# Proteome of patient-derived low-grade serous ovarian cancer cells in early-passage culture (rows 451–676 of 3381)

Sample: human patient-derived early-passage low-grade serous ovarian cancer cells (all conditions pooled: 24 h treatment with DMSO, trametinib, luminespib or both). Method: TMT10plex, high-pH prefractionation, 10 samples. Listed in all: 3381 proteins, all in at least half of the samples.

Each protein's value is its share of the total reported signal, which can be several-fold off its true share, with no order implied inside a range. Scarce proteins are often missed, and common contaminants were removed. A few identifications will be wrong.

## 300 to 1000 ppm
symbol,description
ABCF1,ATP-binding cassette sub-family F member 1
ABCF2,ATP-binding cassette sub-family F member 2
ACBD3,Golgi resident protein GCP60
ACTB,"Actin, cytoplasmic 1"
ACTL6A,Actin-like protein 6A
ACTR2,Actin-related protein 2
ADAR,Double-stranded RNA-specific adenosine deaminase
ADH5,Alcohol dehydrogenase class-3
AP1B1,AP-1 complex subunit beta-1
AP1M1,AP-1 complex subunit mu-1
AP2A1,AP-2 complex subunit alpha-1
AP2A2,AP-2 complex subunit alpha-2
AP3B1,AP-3 complex subunit beta-1
ARMT1,Damage-control phosphatase ARMT1
ATL3,Atlastin-3
ATP5PB,"ATP synthase peripheral stalk subunit b, mitochondrial"
BRIX1,Ribosome biogenesis protein BRX1 homolog
BZW1,eIF5-mimic protein 2
C1QBP,"Complement component 1 Q subcomponent-binding protein, mitochondrial"
CARS1,"Cysteine--tRNA ligase, cytoplasmic"
CBX5,Chromobox protein homolog 5
CDC42,Cell division control protein 42 homolog
CDK1,Cyclin-dependent kinase 1
CNOT1,CCR4-NOT transcription complex subunit 1
CNP,"2',3'-cyclic-nucleotide 3'-phosphodiesterase"
COLGALT1,Procollagen galactosyltransferase 1
CORO1B,Coronin-1B
CPNE1,Copine-1
CTNNA1,Catenin alpha-1
CTPS1,CTP synthase 1
CUL1,Cullin-1
CUL4A,Cullin-4A
CYP51A1,Lanosterol 14-alpha demethylase
CYRIB,CYFIP-related Rac1 interactor B
DCTN1,Dynactin subunit 1
DDX46,Probable ATP-dependent RNA helicase DDX46
DHCR7,7-dehydrocholesterol reductase
DHX30,ATP-dependent RNA helicase DHX30
DHX36,ATP-dependent DNA/RNA helicase DHX36
DIS3,Exosome complex exonuclease RRP44
DKC1,H/ACA ribonucleoprotein complex subunit DKC1
DLD,"Dihydrolipoyl dehydrogenase, mitochondrial"
DNM1L,Dynamin-1-like protein
DYNC1I2,Cytoplasmic dynein 1 intermediate chain 2
EHD4,EH domain-containing protein 4
EIF6,Eukaryotic translation initiation factor 6
ENOPH1,Enolase-phosphatase E1
EPHA2,Ephrin type-A receptor 2
ESYT1,Extended synaptotagmin-1
FBL,rRNA 2'-O-methyltransferase fibrillarin
GLUD1/GLUD2,"Glutamate dehydrogenase 1, mitochondrial"
GNAI2,Guanine nucleotide-binding protein G(i) subunit alpha-2
GNB2,Guanine nucleotide-binding protein G(I)/G(S)/G(T) subunit beta-2
GOLGB1,Golgin subfamily B member 1
GOT1,"Aspartate aminotransferase, cytoplasmic"
GSPT1,Eukaryotic peptide chain release factor GTP-binding subunit ERF3A
GSS,Glutathione synthetase
HAT1,Histone acetyltransferase type B catalytic subunit
HDAC1,Histone deacetylase 1
HDAC2,Histone deacetylase 2
HDLBP,Vigilin
HEATR1,HEAT repeat-containing protein 1
HKDC1,Hexokinase HKDC1
HNRNPA2B1,Heterogeneous nuclear ribonucleoproteins A2/B1
HNRNPC/HNRNPCL4/HNRNPCL1/…,Heterogeneous nuclear ribonucleoproteins C1/C2
HNRNPH2,Heterogeneous nuclear ribonucleoprotein H2
HNRNPUL1,Heterogeneous nuclear ribonucleoprotein U-like protein 1
HSDL2,Hydroxysteroid dehydrogenase-like protein 2
IK,Protein Red
IL1A,Interleukin-1 alpha
INF2,Inverted formin-2
IQGAP3,Ras GTPase-activating-like protein IQGAP3
ITGA2,Integrin alpha-2
ITPR3,"Inositol 1,4,5-trisphosphate-gated calcium channel ITPR3"
KIFBP,KIF-binding protein
KPNA2,Importin subunit alpha-1
KPNA3,Importin subunit alpha-4
KYNU,Kynureninase
LAMA3,Laminin subunit alpha-3
LCP1,Plastin-2
LMAN1,Protein ERGIC-53
LRRC59,Leucine-rich repeat-containing protein 59
LTA4H,Leukotriene A-4 hydrolase
LUC7L2,Putative RNA-binding protein Luc7-like 2
MALT1,Mucosa-associated lymphoid tissue lymphoma translocation protein 1
MCU,"Calcium uniporter protein, mitochondrial"
MSH2,DNA mismatch repair protein Msh2
MSH6,DNA mismatch repair protein Msh6
MT-CO2,Cytochrome c oxidase subunit 2
MTAP,S-methyl-5'-thioadenosine phosphorylase
MTOR,Serine/threonine-protein kinase mTOR
MTREX,Exosome RNA helicase MTR4
MYDGF,Myeloid-derived growth factor
NAE1,NEDD8-activating enzyme E1 regulatory subunit
NAT10,RNA cytidine acetyltransferase
NCBP1,Nuclear cap-binding protein subunit 1
NCKAP1,Nck-associated protein 1
NDUFA9,"NADH dehydrogenase [ubiquinone] 1 alpha subcomplex subunit 9, mitochondrial"
NIBAN2,Protein Niban 2
NMD3,60S ribosomal export protein NMD3
NMT1,Glycylpeptide N-tetradecanoyltransferase 1
NRDC,Nardilysin
NT5E,5'-nucleotidase
NUDCD1,NudC domain-containing protein 1
NUP160,Nuclear pore complex protein Nup160
NUP93,Nuclear pore complex protein Nup93
OPA1,"Dynamin-like GTPase OPA1, mitochondrial"
OSBP,Oxysterol-binding protein 1
PDIA3,Protein disulfide-isomerase A3
PICALM,Phosphatidylinositol-binding clathrin assembly protein
PITPNB,Phosphatidylinositol transfer protein beta isoform
PLOD3,Multifunctional procollagen lysine hydroxylase and glycosyltransferase LH3
PLS1,Plastin-1
PNPT1,"Polyribonucleotide nucleotidyltransferase 1, mitochondrial"
POLR1A,DNA-directed RNA polymerase I subunit RPA1
POLR2B,DNA-directed RNA polymerase II subunit RPB2
PPL,Periplakin
PRDX3,"Thioredoxin-dependent peroxide reductase, mitochondrial"
PRDX4,Peroxiredoxin-4
PRDX6,Peroxiredoxin-6
PREP,Prolyl endopeptidase
PRKCI,Protein kinase C iota type
PRPF6,Pre-mRNA-processing factor 6
PSAT1,Phosphoserine aminotransferase
PSMA4,Proteasome subunit alpha type-4
PSMA6,Proteasome subunit alpha type-6
PSMB1,Proteasome subunit beta type-1
PSMB4,Proteasome subunit beta type-4
PSMB5,Proteasome subunit beta type-5
PSMD14,26S proteasome non-ATPase regulatory subunit 14
RAB10,Ras-related protein Rab-10
RBM25,RNA-binding protein 25
RCC1,Regulator of chromosome condensation
RCN1,Reticulocalbin-1
RECQL,ATP-dependent DNA helicase Q1
RNF213,E3 ubiquitin-protein ligase RNF213
RO60,RNA-binding protein RO60
RPL12,Large ribosomal subunit protein uL11
RPL18,Large ribosomal subunit protein eL18
RPL19,Large ribosomal subunit protein eL19
RPL27A,Large ribosomal subunit protein uL15
RPL30,Large ribosomal subunit protein eL30
RPL32,Large ribosomal subunit protein eL32
RPS23,Small ribosomal subunit protein uS12
RPS3A,Small ribosomal subunit protein eS1
RRBP1,Ribosome-binding protein 1
RRM1,Ribonucleoside-diphosphate reductase large subunit
RRM2,Ribonucleoside-diphosphate reductase subunit M2
RSL1D1,Ribosomal L1 domain-containing protein 1
S100A10,Protein S100-A10
SART3,"Spliceosome associated factor 3, U4/U6 recycling protein"
SEC23B,Protein transport protein Sec23B
SEPTIN7,Septin-7
SHMT2,"Serine hydroxymethyltransferase, mitochondrial"
SLFN5,Schlafen family member 5
SNRPD1,Small nuclear ribonucleoprotein Sm D1
SON,Protein SON
SPAG9,C-Jun-amino-terminal kinase-interacting protein 4
SRM,Spermidine synthase
SRP54,Signal recognition particle subunit SRP54
SRRT,Serrate RNA effector molecule homolog
STAT1,Signal transducer and activator of transcription 1-alpha/beta
TBL1XR1,F-box-like/WD repeat-containing protein TBL1XR1
TOMM40,Mitochondrial import receptor subunit TOM40 homolog
TOP2B,DNA topoisomerase 2-beta
TPM3,Tropomyosin alpha-3 chain
TPR,Nucleoprotein TPR
TRIP13,Pachytene checkpoint protein 2 homolog
TSN,Translin
TTLL12,Tubulin--tyrosine ligase-like protein 12
TUBGCP2,Gamma-tubulin complex component 2
UAP1,UDP-N-acetylhexosamine pyrophosphorylase
UBA3,NEDD8-activating enzyme E1 catalytic subunit
UBR5,E3 ubiquitin-protein ligase UBR5
UGP2,UTP--glucose-1-phosphate uridylyltransferase
UTP20,Small subunit processome component 20 homolog
VCL,Vinculin
WDR3,WD repeat-containing protein 3
WDR75,WD repeat-containing protein 75
XRN2,5'-3' exoribonuclease 2
ZMPSTE24,CAAX prenyl protease 1 homolog

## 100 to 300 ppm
gene,description
ABCD3,ATP-binding cassette sub-family D member 3
ABCF3,ATP-binding cassette sub-family F member 3
ACSL5,Long-chain-fatty-acid--CoA ligase 5
ALDH9A1,4-trimethylaminobutyraldehyde dehydrogenase
APRT,Adenine phosphoribosyltransferase
BCLAF1,Bcl-2-associated transcription factor 1
BYSL,Bystin
CAB39,Calcium-binding protein 39
CCAR1,Cell division cycle and apoptosis regulator protein 1
CDC37,Hsp90 co-chaperone Cdc37
COPG2,Coatomer subunit gamma-2
DERA,Deoxyribose-phosphate aldolase
DNAAF5,Dynein axonemal assembly factor 5
EHD1,EH domain-containing protein 1
EIF4B,Eukaryotic translation initiation factor 4B
FAR1,Fatty acyl-CoA reductase 1
GLB1,Beta-galactosidase
HSPA4L,Heat shock 70 kDa protein 4L
LGALS3BP,Galectin-3-binding protein
MMS19,MMS19 nucleotide excision repair protein homolog
MUC4,Mucin-4
MYL6,Myosin light polypeptide 6
OSBPL8,Oxysterol-binding protein-related protein 8
PAPSS1,Bifunctional 3'-phosphoadenosine 5'-phosphosulfate synthase 1
PGAM1,Phosphoglycerate mutase 1
PPP2R2A,Serine/threonine-protein phosphatase 2A 55 kDa regulatory subunit B alpha isoform
PPP6R3,Serine/threonine-protein phosphatase 6 regulatory subunit 3
PRXL2A,Peroxiredoxin-like 2A
PSMD6,26S proteasome non-ATPase regulatory subunit 6
RAB3GAP2,Rab3 GTPase-activating protein non-catalytic subunit
RANBP2,E3 SUMO-protein ligase RanBP2
RHOC,Rho-related GTP-binding protein RhoC
RHPN2,Rhophilin-2
ROCK2,Rho-associated protein kinase 2
RPS5,Small ribosomal subunit protein uS7
SEPTIN10,Septin-10
SMS,Spermine synthase
SQLE,Squalene monooxygenase
STOML2,"Stomatin-like protein 2, mitochondrial"
SUGT1,Protein SGT1 homolog
THRAP3,Thyroid hormone receptor-associated protein 3
TIMM44,Mitochondrial import inner membrane translocase subunit TIM44
TPM4,Tropomyosin alpha-4 chain
TUBG1/TUBG2,Tubulin gamma-1 chain
XPO5,Exportin-5